Plekhn1 (Probable pleckstrin homology domain-containing family N member 1) in Mus musculus [Q8C886]

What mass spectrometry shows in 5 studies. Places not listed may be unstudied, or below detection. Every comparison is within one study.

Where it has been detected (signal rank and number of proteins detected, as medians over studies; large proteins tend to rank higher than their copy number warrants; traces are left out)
  paw skin — #2800 of 6900 (2 studies, 2300 to 3400)

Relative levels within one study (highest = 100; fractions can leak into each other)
  paw skin 100

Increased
  LPS (10 ng/ml, 24 h) vs untreated [bone marrow-derived macrophages differentiated in vitro with M-CSF from C57BL/6J mice]: 2.4× (n=4)
  6-AN/Cys@ZIF-8 (24 h) vs untreated [mouse Hepa1-6 hepatoma cells]: 1.6× (n=4)
  IFN-γ activation vs resting [phagosomes isolated from RAW264.7 mouse macrophages]: 5.8× (n=3)

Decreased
  LPS plus dexamethasone vs LPS alone (24 h) [bone marrow-derived macrophages differentiated in vitro with M-CSF from C57BL/6J mice]: 2.8× (n=4)